Ras-specific guanine nucleotide-releasing factor 2 (RASGRF2), Homo sapiens

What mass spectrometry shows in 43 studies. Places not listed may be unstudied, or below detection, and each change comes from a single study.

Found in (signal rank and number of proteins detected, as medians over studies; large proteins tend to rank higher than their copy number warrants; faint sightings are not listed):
- prefrontal cortex  no. 990 of 8500 (1 study)
- iPSC-derived retinal pigment epithelium  no. 1100 of 7600 (1 study)
- perirhinal cortex  no. 1200 of 4900 (1 study)
- CA1 region of hippocampus  no. 1600 of 5300 (1 study)
- entorhinal cortex  no. 1600 of 4800 (1 study)
- white matter  no. 1700 of 5200 (2 studies, 1200 to 2200)
- high-grade glioma  no. 1900 of 4600 (1 study)
- temporal cortex  no. 2100 of 4800 (2 studies, 1900 to 2300)
- hippocampus  no. 2000 of 4200 (3 studies, 2000 to 2400)
- peripheral blood leukemia cells  no. 2400 of 5500 (1 study)
- motor cortex  no. 1800 of 3000 (1 study)
- dentate gyrus  no. 2300 of 4900 (1 study)
- D283 Med cells  no. 3700 of 9600 (1 study)
- frontal cortex  no. 2300 of 3700 (3 studies, 1300 to 4500)
- cerebral cortex  no. 2900 of 5500 (4 studies, 1000 to 4300)
- occipital cortex  no. 2500 of 3800 (1 study)
- subcutaneous adipose tissue  no. 2800 of 3900 (1 study)
- MEG-01 cells  no. 3900 of 7400 (1 study)
- brain  no. 3500 of 5700 (2 studies, 3100 to 3900)
- memory T cells  no. 3600 of 5500 (1 study)
- retinal pigment epithelium  no. 4300 of 7100 (1 study)
- induced pluripotent stem cells  no. 5100 of 9600 (1 study)
- embryoid bodies  no. 5500 of 9500 (1 study)
- HepG2 cells  no. 5200 of 8200 (1 study)
- kidney tubular epithelial cells  no. 5700 of 9200 (1 study)
- HT-1080 cells  no. 5400 of 8200 (1 study)
- embryonic stem cells  no. 6200 of 9300 (2 studies, 5900 to 6400)

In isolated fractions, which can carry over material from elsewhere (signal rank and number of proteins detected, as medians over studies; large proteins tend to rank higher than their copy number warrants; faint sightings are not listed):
- brain, sarkosyl-insoluble fraction  no. 420 of 2500 (1 study)
- angular gyrus, sarkosyl-insoluble fraction  no. 840 of 7500 (1 study)
- cerebral cortex, synaptoneurosomes  no. 1100 of 5400 (1 study)

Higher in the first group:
- NP-40-insoluble fraction of human IMR90 lung fibroblasts | replicative senescent vs proliferative | 1.5x (n=4)
- NP-40-insoluble fraction of human IMR90 lung fibroblasts | replicative senescent vs proliferative, both ATP-supplemented | 1.6x (n=4)
- proliferative early-passage human IMR90 lung fibroblasts | serum starvation (0.01% FBS, 1 day) vs complete medium | 1.7x (n=3)

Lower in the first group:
- brain microvessels isolated from post-mortem human cortex | development group (neonates and infants) vs children and adults | 3.6x (n=10)
- embryoid bodies differentiated from human HS980 embryonic stem cells vs human HS980 embryonic stem cells | embryoid body differentiation vs undifferentiated stem cells | 1.4x (n=3)
- human iPSC-derived cells carrying doxycycline-inducible NGN2, cultured feeder-free | day 7 of neuronal induction vs undifferentiated iPSCs | quantified only in iPSC (n=3)
- human iPSC-derived cells carrying doxycycline-inducible NGN2, cultured feeder-free | day 14 of neuronal induction vs undifferentiated iPSCs | quantified only in iPSC (n=3)
- early-stage non-small cell lung cancer tumours | large cell neuroendocrine carcinoma vs adenocarcinoma | 1.4x (n=10)
- human induced pluripotent stem cell-derived retinal pigment epithelium monolayers | 48 h after enzymatic dissociation vs undissociated monolayer | 1.4x (n=3)
- human RPE1 cells arrested in G1 with palbociclib | palbociclib alone (enlarged) vs palbociclib plus Torin1 for 6 days | 1.4x (n=3)
- human RPE1 cells arrested in G1 with palbociclib | enlarged cells vs contact-inhibited cells, both in palbociclib for 6 days | 1.6x (n=3)
- laser-microdissected grey matter of temporal cortex from human post-mortem brain | semantic dementia vs non-demented controls | 1.7x (n=22)

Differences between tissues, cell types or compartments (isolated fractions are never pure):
- Homo sapiens CD4+ T cells | nucleus vs cytosol, resting cells | 3.5x lower (n=3)
- Homo sapiens CD4+ T cells | membrane/organelle fraction vs cytosol, resting cells | 2.8x lower (n=3)

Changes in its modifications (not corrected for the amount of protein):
- S718 phosphorylation (O14827): human DLD-1 cells | 10% serum (10 min) vs untreated | 4.4x lower (n=4)
- S718 phosphorylation (O14827): human HepG2 cells | 10% serum (10 min) vs untreated | 3.5x lower (n=4)
- S718 phosphorylation (O14827): human pluripotent stem cells differentiating into cerebral organoids | 1 day vs 0 min of differentiation | 1.3x lower (n=4)
- S718 phosphorylation (O14827): human pluripotent stem cells differentiating into cerebral organoids | 4 days vs 0 min of differentiation | 1.8x lower (n=4)
- S718 phosphorylation (O14827): human pluripotent stem cells differentiating into cerebral organoids | 8 days vs 0 min of differentiation | 1.5x lower (n=4)
- S726 phosphorylation (O14827): human D425 medulloblastoma cells | Prostetin (250 nM, 1 h) vs DMSO, both stimulated with bFGF | 1.3x lower (n=3)
- S734 phosphorylation (O14827): human DLD-1 cells | 10% serum (10 min) vs untreated | 8.1x lower (n=4)
- S738 phosphorylation (O14827): human PANC-1 pancreatic carcinoma cells | vvDD-IL2 vaccinia virus infection vs mock | 1.3x lower (n=4)
- S746 phosphorylation (O14827): human DLD-1 cells | 10% serum (10 min) vs untreated | 3.5x higher (n=4)
- S776 phosphorylation (O14827): human DLD-1 cells | 10% serum (10 min) vs untreated | 29x higher (n=4)